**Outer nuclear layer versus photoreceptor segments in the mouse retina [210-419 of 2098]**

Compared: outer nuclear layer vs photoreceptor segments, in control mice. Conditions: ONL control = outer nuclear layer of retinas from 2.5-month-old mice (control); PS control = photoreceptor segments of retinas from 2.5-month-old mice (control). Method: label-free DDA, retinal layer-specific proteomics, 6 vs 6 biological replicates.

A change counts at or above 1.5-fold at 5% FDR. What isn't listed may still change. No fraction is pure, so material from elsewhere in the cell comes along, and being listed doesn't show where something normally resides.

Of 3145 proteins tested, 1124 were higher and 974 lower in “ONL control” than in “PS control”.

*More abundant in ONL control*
Gene	Accession	Protein name	Fold change	Replicates agreeing
Ddx50	Q99MJ9	ATP-dependent RNA helicase DDX50	14-fold	6/6
Ccar2	Q8VDP4	Cell cycle and apoptosis regulator protein 2	14-fold	6/6
Hdgfl2	Q3UMU9	Hepatoma-derived growth factor-related protein 2	14-fold	6/6
Ppwd1	Q8CEC6	Peptidylprolyl isomerase domain and WD repeat-containing protein 1	14-fold	6/6
Gabpa	Q00422	GA-binding protein alpha chain	14-fold	6/6
Acin1	Q9JIX8	Apoptotic chromatin condensation inducer in the nucleus	14-fold	6/6
Aldh1l1	Q8R0Y6	Cytosolic 10-formyltetrahydrofolate dehydrogenase	14-fold	6/6
Terf2	O35144	Telomeric repeat-binding factor 2	14-fold	6/6
Rbm26	Q6NZN0	RNA-binding protein 26	14-fold	6/6
Rbm17	Q8JZX4	Splicing factor 45	14-fold	6/6
Rnps1	Q99M28	RNA-binding protein with serine-rich domain 1	14-fold	6/6
Uhrf2	Q7TMI3	E3 ubiquitin-protein ligase UHRF2	14-fold	6/6
Gmeb1	Q9JL60	Glucocorticoid modulatory element-binding protein 1	14-fold	6/6
Nup155	Q99P88	Nuclear pore complex protein Nup155	14-fold	6/6
Abca8b	Q8K440	ABC-type organic anion transporter ABCA8B	14-fold	6/6
Pds5a	Q6A026	Sister chromatid cohesion protein PDS5 homolog A	14-fold	6/6
Phf2	Q9WTU0	Lysine-specific demethylase PHF2	14-fold	6/6
Hbb-b1	P02088	Hemoglobin subunit beta-1	14-fold	6/6
Exosc5	Q9CRA8	Exosome complex component RRP46	14-fold	6/6
Adnp	Q9Z103	Activity-dependent neuroprotector homeobox protein	13-fold	6/6
Rsbn1	Q80T69	Lysine-specific demethylase 9	13-fold	6/6
Ppp4r3a	Q6P2K6	Serine/threonine-protein phosphatase 4 regulatory subunit 3A	13-fold	6/6
H1-5	P43276	Histone H1.5	13-fold	6/6
Rad21	Q61550	Double-strand-break repair protein rad21 homolog	13-fold	6/6
Arglu1	Q3UL36	Arginine and glutamate-rich protein 1	13-fold	6/6
Fbl	P35550	rRNA 2'-O-methyltransferase fibrillarin	13-fold	6/6
Cstf3	Q99LI7	Cleavage stimulation factor subunit 3	13-fold	6/6
Hba	P01942	Hemoglobin subunit alpha	13-fold	6/6
Exosc7	Q9D0M0	Exosome complex exonuclease RRP42	13-fold	6/6
Prpf6	Q91YR7	Pre-mRNA-processing factor 6	13-fold	6/6
Wdr5	P61965	WD repeat-containing protein 5	13-fold	6/6
Tmem201	A2A8U2	Transmembrane protein 201	13-fold	6/6
Hmgb3	O54879	High mobility group protein B3	12-fold	6/6
Fyttd1	Q91Z49	UAP56-interacting factor	12-fold	6/6
Larp7	Q05CL8	La-related protein 7	12-fold	6/6
Cbx1	P83917	Chromobox protein homolog 1	12-fold	6/6
Cenpv	Q9CXS4	Centromere protein V	12-fold	6/6
Kdm3b	Q6ZPY7	Lysine-specific demethylase 3B	12-fold	6/6
Msh2	P43247	DNA mismatch repair protein Msh2	12-fold	6/6
Hdgfl3	Q9JMG7	Hepatoma-derived growth factor-related protein 3	12-fold	6/6
Nop58	Q6DFW4	Nucleolar protein 58	12-fold	6/6
Gtf2e1	Q9D0D5	General transcription factor IIE subunit 1	12-fold	6/6
Supt6h	Q62383	Transcription elongation factor SPT6	12-fold	6/6
Htatsf1	Q8BGC0	17S U2 SnRNP complex component HTATSF1	12-fold	6/6
Gtf3c4	Q8BMQ2	General transcription factor 3C polypeptide 4	12-fold	6/6
Nosip	Q9D6T0	Nitric oxide synthase-interacting protein	12-fold	6/6
Rcc1	Q8VE37	Regulator of chromosome condensation	12-fold	6/6
Zfr	O88532	Zinc finger RNA-binding protein	12-fold	6/6
Top1	Q04750	DNA topoisomerase 1	11-fold	6/6
Yy1	Q00899	Transcriptional repressor protein YY1	11-fold	6/6
Ring1	O35730	E3 ubiquitin-protein ligase RING1	11-fold	6/6
Sf3b6	P59708	Splicing factor 3B subunit 6	11-fold	6/6
Rexo4	Q6PAQ4	RNA exonuclease 4	11-fold	6/6
Mfap1b	C0HKD9	Microfibrillar-associated protein 1B	11-fold	6/6
Bclaf1	Q8K019	Bcl-2-associated transcription factor 1	11-fold	6/6
Thoc5	Q8BKT7	THO complex subunit 5 homolog	11-fold	6/6
Casz1	Q9CWL2	Zinc finger protein castor homolog 1	11-fold	6/6
Rbm25	B2RY56	RNA-binding protein 25	11-fold	6/6
Polr2h	Q923G2	DNA-directed RNA polymerases I, II, and III subunit RPABC3	11-fold	6/6
Prpf4	Q9DAW6	U4/U6 small nuclear ribonucleoprotein Prp4	11-fold	6/6
Matr3	Q8K310	Matrin-3	11-fold	6/6
Mbd2	Q9Z2E1	Methyl-CpG-binding domain protein 2	11-fold	6/6
Med19	Q8C1S0	Mediator of RNA polymerase II transcription subunit 19	11-fold	6/6
Wdr89	Q9D0R9	WD repeat-containing protein 89	11-fold	6/6
Ppil2	Q9D787	RING-type E3 ubiquitin-protein ligase PPIL2	11-fold	6/6
Ssrp1	Q08943	FACT complex subunit SSRP1	11-fold	6/6
Cadm1	Q8R5M8	Cell adhesion molecule 1	11-fold	6/6
Sap30bp	Q02614	SAP30-binding protein	11-fold	6/6
Rpp30	O88796	Ribonuclease P protein subunit p30	11-fold	6/6
Rrs1	Q9CYH6	Ribosome biogenesis regulatory protein homolog	11-fold	6/6
Zc3h11a	Q6NZF1	Zinc finger CCCH domain-containing protein 11A	11-fold	6/6
Dek	Q7TNV0	Protein DEK	11-fold	6/6
Fubp1	Q91WJ8	Far upstream element-binding protein 1	11-fold	6/6
Srek1	Q8BZX4	Splicing regulatory glutamine/lysine-rich protein 1	11-fold	6/6
Frg1	P97376	Protein FRG1	11-fold	6/6
Gtf2f1	Q3THK3	General transcription factor IIF subunit 1	11-fold	6/6
Nono	Q99K48	Non-POU domain-containing octamer-binding protein	10-fold	6/6
Fam32a	Q9CR80	Protein FAM32A	10-fold	6/6
Chtop	Q9CY57	Chromatin target of PRMT1 protein	10-fold	6/6
Prkrip1	Q9CWV6	PRKR-interacting protein 1	10-fold	6/6
Glyr1	Q922P9	Cytokine-like nuclear factor N-PAC	10-fold	6/6
H1-4	P43274	Histone H1.4	10-fold	6/6
Nop56	Q9D6Z1	Nucleolar protein 56	10-fold	6/6
Rpusd2	Q149F1	Pseudouridylate synthase RPUSD2	10-fold	6/6
Bud31	Q6PGH1	Protein BUD31 homolog	10-fold	6/6
Luc7l2	Q7TNC4	Putative RNA-binding protein Luc7-like 2	10-fold	6/6
Sarnp	Q9D1J3	SAP domain-containing ribonucleoprotein	10-fold	6/6
Raly	Q64012	RNA-binding protein Raly	10-fold	6/6
Nfyb	P63139	Nuclear transcription factor Y subunit beta	10-fold	6/6
Maz	P56671	Myc-associated zinc finger protein	10-fold	6/6
Poldip3	Q8BG81	Polymerase delta-interacting protein 3	10-fold	6/6
Srsf4	Q8VE97	Serine/arginine-rich splicing factor 4	10-fold	6/6
Mecp2	Q9Z2D6	Methyl-CpG-binding protein 2	10-fold	6/6
Trim27	Q62158	Zinc finger protein RFP	9.9-fold	6/6
Rbm12	Q8R4X3	RNA-binding protein 12	9.9-fold	6/6

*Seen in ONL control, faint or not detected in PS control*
Gene	Accession	Description	Replicates detected
Znf148	Q61624	Zinc finger protein 148	6/6
Septin9	Q80UG5	Septin-9	6/6
Emg1	O35130	Ribosomal RNA small subunit methyltransferase NEP1	6/6
Cask	O70589	Peripheral plasma membrane protein CASK	5/6
Smarcd1	Q61466	SWI/SNF-related matrix-associated actin-dependent regulator of chromatin subfamily D member 1	5/6
Prkg1	P0C605	cGMP-dependent protein kinase 1	6/6
Rftn2	Q8CHX7	Raftlin-2	6/6
Vwa5a	Q99KC8	von Willebrand factor A domain-containing protein 5A	6/6
Aatf	Q9JKX4	Protein AATF	6/6
Psme1	P97371	Proteasome activator complex subunit 1	5/6
Morf4l1	P60762	Mortality factor 4-like protein 1	5/6
Sh3pxd2b	A2AAY5	SH3 and PX domain-containing protein 2B	6/6
Arid2	E9Q7E2	AT-rich interactive domain-containing protein 2	5/6
Setd1a	E9PYH6	Histone-lysine N-methyltransferase SETD1A	6/6
Nfrkb	Q6PIJ4	Nuclear factor related to kappa-B-binding protein	6/6
Eloa	Q8CB77	Elongin-A	6/6
Fah	P35505	Fumarylacetoacetase	5/6
Usf1	Q61069	Upstream stimulatory factor 1	6/6
Rpf1	Q7TND5	Ribosome production factor 1	6/6
Bod1l	E9Q6J5	Biorientation of chromosomes in cell division protein 1-like 1	6/6
Tubgcp2	Q921G8	Gamma-tubulin complex component 2	5/6

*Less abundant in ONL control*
Gene	Accession	Protein	Fold change	Replicates agreeing
Dnajc11	Q5U458	DnaJ homolog subfamily C member 11	13-fold	6/6
Chchd3	Q9CRB9	MICOS complex subunit Mic19	13-fold	6/6
Pcdh15	Q99PJ1	Protocadherin-15	13-fold	5/5
Uqcr10	Q8R1I1	Cytochrome b-c1 complex subunit 9	13-fold	6/6
Tmem63b	Q3TWI9	Mechanosensitive cation channel TMEM63B	13-fold	6/6
Agk	Q9ESW4	Acylglycerol kinase, mitochondrial	13-fold	6/6
Eci1	P42125	Enoyl-CoA delta isomerase 1, mitochondrial	13-fold	6/6
Micos13	Q8R404	MICOS complex subunit MIC13	13-fold	6/6
Ndufa9	Q9DC69	NADH dehydrogenase [ubiquinone] 1 alpha subcomplex subunit 9, mitochondrial	13-fold	6/6
Rps3a	P97351	Small ribosomal subunit protein eS1	12-fold	6/6
Atp5po	Q9DB20	ATP synthase peripheral stalk subunit OSCP, mitochondrial	12-fold	6/6
Uqcrq	Q9CQ69	Cytochrome b-c1 complex subunit 8	12-fold	6/6
Pars2	Q8CFI5	Probable proline--tRNA ligase, mitochondrial	12-fold	4/4
Hint2	Q9D0S9	Adenosine 5'-monophosphoramidase HINT2	12-fold	6/6
Grpel1	Q99LP6	GrpE protein homolog 1, mitochondrial	12-fold	5/5
Rhot2	Q8JZN7	Mitochondrial Rho GTPase 2	12-fold	6/6
Pde6a	P27664	Rod cGMP-specific 3',5'-cyclic phosphodiesterase subunit alpha	12-fold	6/6
Ndufs3	Q9DCT2	NADH dehydrogenase [ubiquinone] iron-sulfur protein 3, mitochondrial	12-fold	6/6
Ndufb3	Q9CQZ6	NADH dehydrogenase [ubiquinone] 1 beta subcomplex subunit 3	12-fold	6/6
Bbs7	Q8K2G4	BBSome complex member BBS7	12-fold	6/6
Mtatp8	P03930	ATP synthase F(0) complex subunit 8	12-fold	2/2
Timm23	Q9WTQ8	Mitochondrial import inner membrane translocase subunit Tim23	12-fold	4/4
Kiaa1549	Q68FD9	UPF0606 protein KIAA1549	12-fold	6/6
Cox4i1	P19783	Cytochrome c oxidase subunit 4 isoform 1, mitochondrial	12-fold	6/6
Nfs1	Q9Z1J3	Cysteine desulfurase	12-fold	6/6
Lama3	Q61789	Laminin subunit alpha-3	12-fold	3/3
Uqcrb	Q9D855	Cytochrome b-c1 complex subunit 7	11-fold	6/6
Ndufc2	Q9CQ54	NADH dehydrogenase [ubiquinone] 1 subunit C2	11-fold	2/2
Hsdl1	Q8BTX9	Inactive hydroxysteroid dehydrogenase-like protein 1	11-fold	6/6
Ndufa13	Q9ERS2	NADH dehydrogenase [ubiquinone] 1 alpha subcomplex subunit 13	11-fold	6/6
Cox5b	P19536	Cytochrome c oxidase subunit 5B, mitochondrial	11-fold	6/6
Prph2	P15499	Peripherin-2	11-fold	6/6
Rgs9	O54828	Regulator of G-protein signaling 9	11-fold	6/6
Adck1	Q9D0L4	AarF domain-containing protein kinase 1	11-fold	3/3
Cox5a	P12787	Cytochrome c oxidase subunit 5A, mitochondrial	11-fold	6/6
Rhot1	Q8BG51	Mitochondrial Rho GTPase 1	11-fold	6/6
Ndufv2	Q9D6J6	NADH dehydrogenase [ubiquinone] flavoprotein 2, mitochondrial	11-fold	6/6
Lrpprc	Q6PB66	Leucine-rich PPR motif-containing protein, mitochondrial	11-fold	6/6
Mcu	Q3UMR5	Calcium uniporter protein, mitochondrial	11-fold	6/6
Fam136a	Q9CR98	Protein FAM136A	11-fold	6/6
Rab28	Q99KL7	Ras-related protein Rab-28	11-fold	6/6
Grk1	Q9WVL4	Rhodopsin kinase GRK1	11-fold	6/6
Rbm22	Q8BHS3	Pre-mRNA-splicing factor RBM22	11-fold	6/6
Ndufs7	Q9DC70	NADH dehydrogenase [ubiquinone] iron-sulfur protein 7, mitochondrial	11-fold	6/6
Mtnd1	P03888	NADH-ubiquinone oxidoreductase chain 1	11-fold	4/4
Slc25a12	Q8BH59	Electrogenic aspartate/glutamate antiporter SLC25A12, mitochondrial	11-fold	6/6
Tmem160	Q9D938	Transmembrane protein 160	11-fold	6/6
Cyc1	Q9D0M3	Cytochrome c1, heme protein, mitochondrial	11-fold	6/6
Mrps34	Q9JIK9	Small ribosomal subunit protein mS34	10-fold	3/3
Atp5mf	P56135	ATP synthase F(0) complex subunit f, mitochondrial	10-fold	6/6
Atp5f1e	P56382	ATP synthase F(1) complex subunit epsilon, mitochondrial	10-fold	6/6
Pgam5	Q8BX10	Serine/threonine-protein phosphatase PGAM5, mitochondrial	10-fold	6/6
Poldip2	Q91VA6	Polymerase delta-interacting protein 2	10-fold	5/5
Spice1	Q8C804	Spindle and centriole-associated protein 1	10-fold	6/6
Gnat1	P20612	Guanine nucleotide-binding protein G(t) subunit alpha-1	10-fold	6/6
Phb1	P67778	Prohibitin 1	10-fold	6/6
Cyb5r1	Q9DB73	NADH-cytochrome b5 reductase 1	10-fold	6/6
Hdhd5	Q91WM2	Haloacid dehalogenase-like hydrolase domain-containing 5	10-fold	3/3
Tmem237	Q3V0J1	Transmembrane protein 237	10-fold	6/6
Sdhb	Q9CQA3	Succinate dehydrogenase [ubiquinone] iron-sulfur subunit, mitochondrial	9.9-fold	6/6
Apool	Q78IK4	MICOS complex subunit Mic27	9.8-fold	6/6
Akap1	O08715	A-kinase anchor protein 1, mitochondrial	9.7-fold	3/3
Cep43	Q66JX5	Centrosomal protein 43	9.6-fold	2/2
Mtco2	P00405	Cytochrome c oxidase subunit 2	9.5-fold	6/6
Mrps2	Q924T2	Small ribosomal subunit protein uS2m	9.5-fold	4/4
Mtco1	P00397	Cytochrome c oxidase subunit 1	9.5-fold	6/6
Slc25a11	Q9CR62	Mitochondrial 2-oxoglutarate/malate carrier protein	9.5-fold	6/6
Cpox	P36552	Oxygen-dependent coproporphyrinogen-III oxidase, mitochondrial	9.5-fold	6/6
Slc25a33	Q3TZX3	Solute carrier family 25 member 33	9.4-fold	6/6
Trim3	Q9R1R2	Tripartite motif-containing protein 3	9.4-fold	6/6
Slc25a29	Q8BL03	Mitochondrial basic amino acids transporter	9.3-fold	2/2
Lactb	Q9EP89	Serine beta-lactamase-like protein LACTB, mitochondrial	9.3-fold	6/6
Abhd11	Q8K4F5	sn-1-specific diacylglycerol lipase ABHD11	9.1-fold	6/6
Aldh4a1	Q8CHT0	Delta-1-pyrroline-5-carboxylate dehydrogenase, mitochondrial	9.1-fold	6/6
Guca1a	P43081	Guanylyl cyclase-activating protein 1	9.1-fold	6/6
Isoc2a	P85094	Isochorismatase domain-containing protein 2A	9-fold	6/6
Cpt1a	P97742	Carnitine O-palmitoyltransferase 1, liver isoform	9-fold	6/6
Cox7a2	P48771	Cytochrome c oxidase subunit 7A2, mitochondrial	9-fold	2/2
Lnpk	Q7TQ95	Endoplasmic reticulum junction formation protein lunapark	9-fold	2/2
Ndufaf1	Q9CWX2	Complex I intermediate-associated protein 30, mitochondrial	8.9-fold	6/6
Plekhb2	Q9QZC7	Pleckstrin homology domain-containing family B member 2	8.9-fold	3/3
Ndufs6	P52503	NADH dehydrogenase [ubiquinone] iron-sulfur protein 6, mitochondrial	8.9-fold	6/6
Atp5f1d	Q9D3D9	ATP synthase F(1) complex subunit delta, mitochondrial	8.9-fold	6/6
Afg3l2	Q8JZQ2	Mitochondrial inner membrane m-AAA protease component AFG3L2	8.9-fold	6/6
Impg2	Q80XH2	Interphotoreceptor matrix proteoglycan 2	8.7-fold	6/6
Ndufs2	Q91WD5	NADH dehydrogenase [ubiquinone] iron-sulfur protein 2, mitochondrial	8.7-fold	6/6
Atp5pd	Q9DCX2	ATP synthase peripheral stalk subunit d, mitochondrial	8.7-fold	6/6
Auh	Q9JLZ3	Methylglutaconyl-CoA hydratase, mitochondrial	8.6-fold	6/6
Atp5f1c	Q91VR2	ATP synthase F(1) complex subunit gamma, mitochondrial	8.6-fold	6/6
Phb2	O35129	Prohibitin-2	8.6-fold	6/6
Ndufs4	Q9CXZ1	NADH dehydrogenase [ubiquinone] iron-sulfur protein 4, mitochondrial	8.6-fold	6/6
Mcat	Q8R3F5	Malonyl-CoA-acyl carrier protein transacylase, mitochondrial	8.6-fold	3/3
Ppp3cb	P48453	Serine/threonine-protein phosphatase 2B catalytic subunit beta isoform	8.5-fold	6/6
Dlst	Q9D2G2	Dihydrolipoyllysine-residue succinyltransferase component of 2-oxoglutarate dehydrogenase complex, mitochondrial	8.5-fold	6/6